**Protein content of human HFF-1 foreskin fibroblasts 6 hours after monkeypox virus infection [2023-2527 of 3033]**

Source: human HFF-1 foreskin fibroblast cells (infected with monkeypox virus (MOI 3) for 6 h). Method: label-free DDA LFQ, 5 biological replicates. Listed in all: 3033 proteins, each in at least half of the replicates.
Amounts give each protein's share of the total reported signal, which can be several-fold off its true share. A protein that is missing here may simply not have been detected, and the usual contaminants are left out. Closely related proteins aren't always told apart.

Rank,Gene,Abundance (ppm)
2023,IPO9,38
2024,CEMIP2,38
2025,DLAT,38
2026,HCFC1,38
2027,HECTD3,38
2028,OGA,38
2029,NEMF,38
2030,FAT1,38
2031,CLASP1,38
2032,DPM1,38
2033,STRN4,38
2034,DOCK5,38
2035,TNPO3,38
2036,RAB5B,38
2037,GOLGA4,38
2038,ARHGEF12,38
2039,CD151,38
2040,SMC2,38
2041,TBC1D2,38
2042,WDR26,38
2043,RAB31,37
2044,NENF,37
2045,TPMT,37
2046,MAP1S,37
2047,ANKFY1,37
2048,RABEP2,37
2049,PLCG1,37
2050,VAC14,37
2051,RAB35,37
2052,GAPVD1,37
2053,SLC33A1,37
2054,AAK1,37
2055,PLRG1,37
2056,SH3PXD2B,37
2057,ATXN2,37
2058,SGTA,37
2059,NHERF2,37
2060,PURB,37
2061,SSH3,37
2062,PIGK,37
2063,NCDN,37
2064,LXN,37
2065,STIM1,37
2066,U2SURP,37
2067,HSPA14,37
2068,CNOT1,37
2069,RELCH,37
2070,ERI3,37
2071,ATP5MG,37
2072,HACD3,37
2073,GNPDA1,37
2074,BROX,37
2075,PPP1R8,37
2076,CDK4,37
2077,STING1,37
2078,SRPK1,37
2079,UMPS,36
2080,FTO,36
2081,IGF2BP3,36
2082,ECI2,36
2083,PRPF40A,36
2084,NUDT2,36
2085,SRSF11,36
2086,CKAP5,36
2087,ISG15,36
2088,MCM5,36
2089,TIGAR,36
2090,TCEAL3/TCEAL6,36
2091,TRIO,36
2092,STXBP3,36
2093,SLC6A6,36
2094,CLMP,36
2095,DDX18,36
2096,HMGB3,36
2097,SLAIN2,36
2098,CHERP,36
2099,DDX54,36
2100,CDK1,36
2101,PVR,36
2102,MYO10,36
2103,SETD7,36
2104,EML4,36
2105,CCDC22,36
2106,OXCT1,35
2107,UBQLN1,35
2108,PRNP,35
2109,BCAR1,35
2110,TBRG4,35
2111,TP53I3,35
2112,ARHGEF7,35
2113,BAZ1B,35
2114,ERGIC2,35
2115,CD9,35
2116,SMARCA4,35
2117,CCDC50,35
2118,SMARCD2,35
2119,MAN1B1,35
2120,GRSF1,35
2121,CUL2,35
2122,CLCC1,35
2123,NQO2,35
2124,SUN1,35
2125,SLC25A11,35
2126,LZIC,35
2127,SRGAP1,35
2128,PPIC,35
2129,PDE5A,35
2130,ACADM,35
2131,ARSA,35
2132,FADS3,35
2133,UBQLN2,35
2134,MPST,35
2135,SMU1,35
2136,ME2,35
2137,TIMM44,35
2138,GUK1,35
2139,ADPGK,35
2140,PPP3R1,35
2141,OSBPL9,35
2142,LANCL1,35
2143,TBC1D5,34
2144,FOXK1,34
2145,RAD21,34
2146,HSPBP1,34
2147,MOXD1,34
2148,CNTNAP1,34
2149,ATP5PF,34
2150,AGK,34
2151,ASNS,34
2152,TMEM33,34
2153,MGST1,34
2154,FDXR,34
2155,PFKM,34
2156,MRPL4,34
2157,CKB,34
2158,REPS1,34
2159,PPIH,34
2160,PHF6,34
2161,ERBIN,34
2162,EXOC5,34
2163,NUP214,34
2164,PIK3C3,34
2165,TCF25,34
2166,RAVER1,34
2167,WASHC5,34
2168,MON2,34
2169,NDUFB4,34
2170,EIF1AX,34
2171,PPIL1,34
2172,TRIM32,34
2173,NT5DC2,34
2174,ELMO2,34
2175,HAGH,34
2176,BRD4,34
2177,MRPS16,33
2178,HLA-H,33
2179,PDCD11,33
2180,WDFY1,33
2181,FBLN1,33
2182,LSM14A,33
2183,TOM1,33
2184,CPD,33
2185,LSM1,33
2186,SNTB1,33
2187,ACTG1,33
2188,FAM114A2,33
2189,RAB32,33
2190,ACOT1,33
2191,PRKG1,33
2192,GOLM2,33
2193,SYNC,33
2194,DHX29,33
2195,IST1,33
2196,KGD4,33
2197,TRA2A,33
2198,GOSR2,33
2199,GSK3B,33
2200,WDR82,32
2201,MRPS9,32
2202,JPT2,32
2203,DPM3,32
2204,TBCD,32
2205,PSPH,32
2206,NUMBL,32
2207,PPT1,32
2208,PSMF1,32
2209,MRPS22,32
2210,PES1,32
2211,ATAD1,32
2212,LIMS2,32
2213,YTHDF2,32
2214,GAK,32
2215,NDUFV2,32
2216,MTMR6,32
2217,TOP2A,32
2218,HSBP1,32
2219,USP10,32
2220,MRPL37,32
2221,RETSAT,32
2222,DOHH,32
2223,TBC1D23,32
2224,DFFA,32
2225,EFHD2,32
2226,EPS15L1,32
2227,OS9,32
2228,KHDRBS3,32
2229,BCR,32
2230,CD2AP,32
2231,ARHGEF17,32
2232,KIFBP,32
2233,SDF4,32
2234,MYBBP1A,32
2235,GLUL,32
2236,PPP4R1,32
2237,SNRPF,31
2238,CARM1,31
2239,UHRF1,31
2240,LUM,31
2241,GNPNAT1,31
2242,EXOC8,31
2243,MYG1,31
2244,XPO5,31
2245,NUMB,31
2246,CPSF6,31
2247,RNF213,31
2248,RCC2,31
2249,DCTN3,31
2250,GAR1,31
2251,NDUFAB1,31
2252,RHEB,31
2253,PRKCA,31
2254,ATP6V0A1,31
2255,DIAPH2,31
2256,ANKRD13A,31
2257,RABEP1,31
2258,NLN,31
2259,STRN,31
2260,VPS18,31
2261,PPP1CC,31
2262,MYCBP,31
2263,MSRA,31
2264,SMARCA1,31
2265,TSC22D2,31
2266,NUDT9,30
2267,ALDH1B1,30
2268,ARMT1,30
2269,PUM1,30
2270,NBAS,30
2271,FECH,30
2272,CDK2,30
2273,EIF2AK4,30
2274,H1-10,30
2275,RNPS1,30
2276,SHFL,30
2277,CRELD2,30
2278,PRAF2,30
2279,NFIC,30
2280,CIAPIN1,30
2281,SH2D4A,30
2282,SYAP1,30
2283,ATG7,30
2284,RBCK1,30
2285,INPPL1,30
2286,CPSF7,30
2287,LIMD1,30
2288,MARK3,30
2289,SF3B4,30
2290,KPNA2,30
2291,LNPEP,30
2292,C11orf54,30
2293,AHNAK2,30
2294,LMOD1,30
2295,SIPA1L1,29
2296,TMEM30A,29
2297,TP53RK,29
2298,TCEAL4,29
2299,DAG1,29
2300,TP53BP1,29
2301,GNL1,29
2302,COG7,29
2303,ACY1,29
2304,MECP2,29
2305,PNPO,29
2306,THOC2,29
2307,IMPA1,29
2308,KRAS,29
2309,UBE4B,29
2310,WASF2,29
2311,MRPL23,29
2312,GMPR2,29
2313,POP1,29
2314,TP53I11,29
2315,STUB1,29
2316,MAP7D1,29
2317,SH3GLB2,29
2318,NOTCH2,29
2319,ITGB3,29
2320,RAB9A,29
2321,PTK2,29
2322,TBC1D15,29
2323,SPTLC2,29
2324,NAXE,29
2325,DKK3,29
2326,HIBCH,28
2327,OGFR,28
2328,TIMM50,28
2329,SERPINB9,28
2330,PFDN2,28
2331,TNFRSF11B,28
2332,AP3S1,28
2333,GIGYF2,28
2334,APOL2,28
2335,DERA,28
2336,EIF2B1,28
2337,MT-CO3,28
2338,APPL1,28
2339,FAHD1,28
2340,NAGA,28
2341,ITGA1,28
2342,ARGLU1,28
2343,PCYT2,28
2344,ARMC1,28
2345,PBDC1,28
2346,FIP1L1,28
2347,RIPK1,28
2348,PIP4K2A,28
2349,COPG2,28
2350,RRS1,28
2351,GLMP,28
2352,BCKDHA,28
2353,DDX50,28
2354,GPAA1,28
2355,BCL2L13,27
2356,MRPL39,27
2357,SIGMAR1,27
2358,COMMD3,27
2359,ZC3H14,27
2360,KIF13A,27
2361,BDH2,27
2362,PHLDB2,27
2363,MAPKAPK2,27
2364,PPFIA1,27
2365,PIGS,27
2366,ABRAXAS2,27
2367,ARHGAP35,27
2368,TXNDC9,27
2369,UCHL5,27
2370,VPS45,27
2371,DDRGK1,27
2372,AARSD1,27
2373,POLR2A,27
2374,DDR2,27
2375,NAGLU,27
2376,SCAMP2,27
2377,CIAO2B,27
2378,NCAPD2,27
2379,RPE,27
2380,GALE,27
2381,NUP43,27
2382,RBM15,27
2383,IK,27
2384,CNPY4,26
2385,BCAS2,26
2386,XRCC1,26
2387,RAB8B,26
2388,YIF1A,26
2389,IMPDH1,26
2390,SELENBP1,26
2391,CLPX,26
2392,MICALL1,26
2393,ASL,26
2394,CDK13,26
2395,PLAU,26
2396,SPPL2A,26
2397,EDC3,26
2398,PSMG1,26
2399,PAWR,26
2400,COL17A1,26
2401,TBC1D4,26
2402,CTNNBL1,26
2403,COMMD2,26
2404,IDI1,26
2405,TUBGCP2,26
2406,EXOC6B,26
2407,DDX39A,26
2408,TGOLN2,26
2409,POLDIP2,26
2410,VPS33A,26
2411,SEPTIN10,26
2412,DNASE2,26
2413,CRIP2,26
2414,BUD31,26
2415,VAV2,26
2416,THOC7,26
2417,APOBEC3C,26
2418,NIP7,26
2419,ASCC3,26
2420,NT5DC1,26
2421,PMVK,26
2422,AFG2A,26
2423,SLC4A7,26
2424,MAVS,25
2425,ABLIM3,25
2426,MFF,25
2427,HDAC7,25
2428,LYAR,25
2429,KIF23,25
2430,PTGES2,25
2431,EIF2B4,25
2432,FNTA,25
2433,NUFIP2,25
2434,TMF1,25
2435,ADAMTS1,25
2436,CASP3,25
2437,HABP4,25
2438,ARIH1,25
2439,DDX24,25
2440,IGFBP4,25
2441,PRPF31,25
2442,RPA1,25
2443,RPRD1B,25
2444,PC,25
2445,SART3,25
2446,DNPH1,25
2447,TFAM,25
2448,MICAL2,25
2449,CDK6,25
2450,TMX4,24
2451,RPRD1A,24
2452,GK/GK3,24
2453,ASPSCR1,24
2454,MSH6,24
2455,SCCPDH,24
2456,HTRA1,24
2457,ZC3H7B,24
2458,STK3,24
2459,NAA30,24
2460,IPO11,24
2461,TBL1XR1,24
2462,TAOK3,24
2463,PPP1R10,24
2464,CYP51A1,24
2465,IQGAP3,24
2466,TYMS,24
2467,MRPL53,24
2468,MRPS18A,24
2469,NDUFAF2,24
2470,ACOX1,24
2471,MRPL11,24
2472,SVIL,24
2473,ARFGAP2,24
2474,NEDD4,24
2475,EML2,24
2476,PLAUR,24
2477,GSDMD,24
2478,CLUH,24
2479,RNF13,24
2480,DCPS,24
2481,SCIN,24
2482,PGM2L1,24
2483,TRIP13,24
2484,SUPT6H,24
2485,GNB4,24
2486,ZPR1,24
2487,MSI2,24
2488,ARHGEF10,23
2489,EHBP1L1,23
2490,CUL5,23
2491,KLC2,23
2492,AGFG1,23
2493,DHX36,23
2494,DIS3,23
2495,PKN1,23
2496,CYTH3,23
2497,RP2,23
2498,PTCD3,23
2499,ZRANB2,23
2500,RPA2,23
2501,DOCK1,23
2502,MIA2,23
2503,SMARCC1,23
2504,MRPS34,23
2505,SIRPA,23
2506,BST1,23
2507,TOR1A,23
2508,PDE12,23
2509,POGLUT1,23
2510,XRN1,23
2511,WFS1,23
2512,XPOT,23
2513,VPS25,23
2514,MTOR,23
2515,SCUBE3,23
2516,TMBIM1,23
2517,GNE,23
2518,NEU1,23
2519,ZFPL1,22
2520,RPA3,22
2521,ITPR3,22
2522,ZW10,22
2523,EML3,22
2524,TUBGCP3,22
2525,CRAT,22
2526,DHX30,22
2527,PYCR2,22